== NADPH--hemoprotein reductase (PF3D7_0923200), Plasmodium falciparum ==

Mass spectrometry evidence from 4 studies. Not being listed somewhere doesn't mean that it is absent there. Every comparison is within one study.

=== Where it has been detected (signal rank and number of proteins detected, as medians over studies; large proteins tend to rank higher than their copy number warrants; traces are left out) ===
stage V gametocytes [rank 1200 of 2300 (1 study)]
gametocytes [rank 1800 of 4300 (1 study)]
cultured cells [rank 1900 of 3800 (2 studies, 1600 to 2200)]
asexual blood stage (Plasmodium falciparum with Homo sapiens) [rank 2900 of 5900 (1 study)]